Title: LMNA (Lamin-A) in Gallus gallus

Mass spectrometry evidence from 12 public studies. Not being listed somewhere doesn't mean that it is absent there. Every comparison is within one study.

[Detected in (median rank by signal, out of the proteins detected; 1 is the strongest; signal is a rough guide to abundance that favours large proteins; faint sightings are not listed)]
egg tooth: #18 of 1400 (1 study)
upper beak epithelium: #29 of 1500 (1 study)
embryonic fibroblasts: #37 of 2300 (1 study)
DF-1 cells (Gallus gallus with Infectious bursal disease virus): #55 of 2900 (1 study)
bursa of Fabricius (Gallus gallus with Reticuloendotheliosis virus): #93 of 5600 (1 study)
DF-1 cells: #75 of 2800 (1 study)
chondrogenic micromass culture: #160 of 5900 (1 study)
breast muscle: #130 of 840 (2 studies, 85 to 170)
liver: #760 of 5300 (1 study)
midbrain: #990 of 5800 (1 study)
brain: #2300 of 6300 (1 study)
DT40 cells: #2400 of 6100 (1 study)

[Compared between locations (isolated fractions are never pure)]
migrasomes (collagen) vs cell body — Gallus gallus embryo cells — 4.5-fold lower (n=3)
migrasomes (trypsin) vs cell body — Gallus gallus embryo cells — 4-fold lower (n=2)